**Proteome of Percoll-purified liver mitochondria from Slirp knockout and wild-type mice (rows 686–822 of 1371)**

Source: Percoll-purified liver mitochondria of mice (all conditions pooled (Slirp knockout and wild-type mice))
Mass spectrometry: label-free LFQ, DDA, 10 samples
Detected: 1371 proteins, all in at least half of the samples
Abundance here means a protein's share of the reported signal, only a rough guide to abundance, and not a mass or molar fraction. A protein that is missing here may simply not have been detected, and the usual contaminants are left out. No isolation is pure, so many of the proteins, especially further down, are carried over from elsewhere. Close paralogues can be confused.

gene,protein,share (ppm),detected in
Plg,Plasminogen,60,10/10
Pex11g,Peroxisomal membrane protein 11C,60,10/10
Rab14,Ras-related protein Rab-14,60,10/10
Yme1l1,ATP-dependent zinc metalloprotease YME1L1,60,10/10
Ecsit,"Evolutionarily conserved signaling intermediate in Toll pathway, mitochondrial",59,10/10
Mrpl40,Large ribosomal subunit protein mL40,59,10/10
Cryz,Quinone oxidoreductase,58,10/10
Ostc,Oligosaccharyltransferase complex subunit OSTC,58,10/10
Srpra,Signal recognition particle receptor subunit alpha,58,10/10
Calu,Calumenin,58,10/10
Rpl9,Large ribosomal subunit protein uL6,58,10/10
Mipep,Mitochondrial intermediate peptidase,57,10/10
Trabd,TraB domain-containing protein,57,10/10
Mrpl38,Large ribosomal subunit protein mL38,56,10/10
Ugt1a6,UDP-glucuronosyltransferase 1A6,56,10/10
Cyp4f14,Leukotriene-B4 omega-hydroxylase 3,56,10/10
Ncln,BOS complex subunit NCLN,56,10/10
Fgb,Fibrinogen beta chain,56,10/10
Rpl38,Large ribosomal subunit protein eL38,56,7/10
Mcfd2,Multiple coagulation factor deficiency protein 2 homolog,56,10/10
Serpina1d,Alpha-1-antitrypsin 1-4,56,10/10
Sec22b,Vesicle-trafficking protein SEC22b,56,10/10
Rpl15,Large ribosomal subunit protein eL15,56,10/10
Timm10,Mitochondrial import inner membrane translocase subunit Tim10,56,10/10
Nherf1,Na(+)/H(+) exchange regulatory cofactor NHE-RF1,56,10/10
Tbl2,Transducin beta-like protein 2,56,10/10
Gsta3,Glutathione S-transferase A3,55,10/10
Pon2,Serum paraoxonase/arylesterase 2,55,10/10
Coq5,"2-methoxy-6-polyprenyl-1,4-benzoquinol methylase, mitochondrial",54,10/10
Faf2,FAS-associated factor 2,54,10/10
Mtnd1,NADH-ubiquinone oxidoreductase chain 1,54,10/10
Mrpl19,Large ribosomal subunit protein bL19m,53,10/10
Me1,NADP-dependent malic enzyme,53,9/10
Srprb,Signal recognition particle receptor subunit beta,53,10/10
Egfr,Epidermal growth factor receptor,53,10/10
Pex5,Peroxisomal targeting signal 1 receptor,53,10/10
Lamp2,Lysosome-associated membrane glycoprotein 2,53,10/10
Anxa6,Annexin A6,53,10/10
Mrpl1,Large ribosomal subunit protein uL1m,53,10/10
Selenbp2,Methanethiol oxidase,52,10/10
Ugt1a5,UDP-glucuronosyltransferase,52,10/10
Pdk2,"[Pyruvate dehydrogenase (acetyl-transferring)] kinase isozyme 2, mitochondrial",52,10/10
Hba,Hemoglobin subunit alpha,52,10/10
Asph,Aspartyl/asparaginyl beta-hydroxylase,52,10/10
Mif,Macrophage migration inhibitory factor,52,10/10
Pcyox1,Prenylcysteine oxidase 1,52,10/10
Mrpl3,Large ribosomal subunit protein uL3m,52,10/10
Tysnd1,Peroxisomal leader peptide-processing protease,51,10/10
Nlrx1,NLR family member X1,50,10/10
Mrpl46,Large ribosomal subunit protein mL46,50,10/10
Slirp,"SRA stem-loop-interacting RNA-binding protein, mitochondrial",50,5/10
Hacd3,Very-long-chain (3R)-3-hydroxyacyl-CoA dehydratase 3,50,10/10
Lyplal1,Lysophospholipase-like protein 1,50,10/10
Nudt8,Mitochondrial coenzyme A diphosphatase NUDT8,50,10/10
Tmem214,Transmembrane protein 214,50,10/10
Gusb,Beta-glucuronidase,50,10/10
Opa3,Optic atrophy 3 protein homolog,50,10/10
Coa7,Cytochrome c oxidase assembly factor 7,50,10/10
Ndufaf3,NADH dehydrogenase [ubiquinone] 1 alpha subcomplex assembly factor 3,50,10/10
Mrpl15,Large ribosomal subunit protein uL15m,49,10/10
Surf4,Surfeit locus protein 4,49,10/10
Cpq,Carboxypeptidase Q,49,10/10
Dhcr7,7-dehydrocholesterol reductase,49,10/10
Fkbp8,Peptidyl-prolyl cis-trans isomerase FKBP8,49,10/10
C4b,Complement C4-B,49,10/10
Ttr,Transthyretin,49,10/10
Man2a1,Alpha-mannosidase 2,49,10/10
Mrpl58,Large ribosomal subunit protein mL62,48,10/10
Txn,Thioredoxin,48,9/10
Maoa,Amine oxidase [flavin-containing] A,48,10/10
Dhrs7b,Dehydrogenase/reductase SDR family member 7B,48,10/10
Selenoo,"Protein adenylyltransferase SelO, mitochondrial",48,10/10
Surf1,Surfeit locus protein 1,48,10/10
Tmem11,"Transmembrane protein 11, mitochondrial",48,9/10
Ndufaf4,NADH dehydrogenase [ubiquinone] 1 alpha subcomplex assembly factor 4,48,10/10
Fabp5,Fatty acid-binding protein 5,47,10/10
H2-K1,"H-2 class I histocompatibility antigen, K-B alpha chain",47,10/10
Maip1,"m-AAA protease-interacting protein 1, mitochondrial",47,10/10
Fdps,Farnesyl pyrophosphate synthase,47,10/10
Gaa,Lysosomal alpha-glucosidase,47,10/10
Letmd1,LETM1 domain-containing protein 1,47,10/10
Rpl11,Large ribosomal subunit protein uL5,47,10/10
Iba57,"Iron-sulfur cluster assembly factor IBA57, mitochondrial",47,10/10
Bpnt1,"3'(2'),5'-bisphosphate nucleotidase 1",46,10/10
Mrpl54,Large ribosomal subunit protein mL54,46,9/10
Mrps11,Small ribosomal subunit protein uS11m,46,10/10
Hbb-bs,Beta-globin,46,10/10
Armc1,Armadillo repeat-containing protein 1,46,10/10
Ca3,Carbonic anhydrase 3,46,9/10
Chchd1,Small ribosomal subunit protein mS37,46,10/10
Mrpl28,Large ribosomal subunit protein bL28m,46,10/10
Sco1,"Protein SCO1 homolog, mitochondrial",46,10/10
Sec61b,Protein transport protein Sec61 subunit beta,46,8/10
Mrpl23,Large ribosomal subunit protein uL23m,46,10/10
Them4,Acyl-coenzyme A thioesterase THEM4,45,10/10
Park7,Parkinson disease protein 7 homolog,45,10/10
Agk,"Acylglycerol kinase, mitochondrial",45,10/10
Ctsf,Cathepsin F,45,10/10
Tbrg4,FAST kinase domain-containing protein 4,45,10/10
Ufl1,E3 UFM1-protein ligase 1,45,10/10
Prxl2a,Peroxiredoxin-like 2A,45,10/10
Mrps25,Small ribosomal subunit protein mS25,45,10/10
Rpl21,Large ribosomal subunit protein eL21,44,10/10
Mtif2,"Translation initiation factor IF-2, mitochondrial",44,10/10
Ide,Insulin-degrading enzyme,44,10/10
Acad12,"Acyl-Coenzyme A dehydrogenase family, member 12",43,10/10
Mrpl43,Large ribosomal subunit protein mL43,43,10/10
Hp,Haptoglobin,43,8/10
B2m,Beta-2-microglobulin,43,10/10
Ctsa,Lysosomal protective protein,43,10/10
Isca2,"Iron-sulfur cluster assembly 2 homolog, mitochondrial",42,10/10
Tha1,L-threonine aldolase,42,10/10
Myl12b,Myosin regulatory light chain 12B,42,10/10
Mrps10,Small ribosomal subunit protein uS10m,42,10/10
Mrpl20,Large ribosomal subunit protein bL20m,42,10/10
Erp29,Endoplasmic reticulum resident protein 29,42,10/10
Acp5,Tartrate-resistant acid phosphatase type 5,42,10/10
Mrps21,Small ribosomal subunit protein bS21m,41,10/10
Tmem126a,Transmembrane protein 126A,41,10/10
Pex13,Peroxisomal membrane protein PEX13,41,10/10
Nubpl,Iron-sulfur cluster transfer protein NUBPL,41,10/10
Iah1,Isoamyl acetate-hydrolyzing esterase 1 homolog,41,10/10
Mrpl11,Large ribosomal subunit protein uL11m,41,10/10
Ndufaf1,"Complex I intermediate-associated protein 30, mitochondrial",41,10/10
Iscu,Iron-sulfur cluster assembly enzyme ISCU,41,10/10
Mrpl41,Large ribosomal subunit protein mL41,40,9/10
Rgn,Regucalcin,40,10/10
Slc25a17,Peroxisomal membrane protein PMP34,40,10/10
Tmem14c,Transmembrane protein 14C,40,10/10
Hsd17b11,Estradiol 17-beta-dehydrogenase 11,40,10/10
Abcd1,ATP-binding cassette sub-family D member 1,40,10/10
Slc25a23,Mitochondrial adenyl nucleotide antiporter SLC25A23,40,10/10
Mfn1,Mitofusin-1,40,10/10
Vars2,"Valine--tRNA ligase, mitochondrial",40,10/10
Lias,"Lipoyl synthase, mitochondrial",40,10/10
Pnpla8,Calcium-independent phospholipase A2-gamma,40,10/10
Pafah2,"Platelet-activating factor acetylhydrolase 2, cytoplasmic",40,10/10